== lincRNA.1023 – FI02109p, Drosophila melanogaster [Q9VWC7] ==

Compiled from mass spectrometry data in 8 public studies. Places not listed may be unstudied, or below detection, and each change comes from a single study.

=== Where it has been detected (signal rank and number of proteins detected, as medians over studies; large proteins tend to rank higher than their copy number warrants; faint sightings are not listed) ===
* S2R+ cells | no. 1100 of 4200 (1 study)
* S2 cells (Drosophila melanogaster with Cricket paralysis virus) | no. 920 of 1400 (1 study)
* S2 cells | no. 930 of 1400 (1 study)
* prepupa | no. 3800 of 6900 (1 study)
* testis | no. 4000 of 5700 (1 study)

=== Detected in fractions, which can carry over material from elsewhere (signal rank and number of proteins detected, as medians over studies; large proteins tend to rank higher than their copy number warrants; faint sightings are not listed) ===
* Kc167 cells, nucleus | no. 1000 of 3600 (1 study)

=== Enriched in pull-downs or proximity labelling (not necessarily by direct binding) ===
* anti-protein A pull-downs from cryo-milled Drosophila melanogaster embryos; NTAP-Ph pull-down vs mock pull-down: 2.9× (n=3)
* anti-dCoREST pull-downs from nuclear extracts of Drosophila melanogaster S2 cells; anti-dCoREST pull-down vs IgG control: quantified only in anti-dCoREST (n=4)
* streptavidin pull-downs of biotinylated proteins from Drosophila S2 cells; dSTING-MiniTurbo pull-down vs EGFP control: 4.3× (n=6)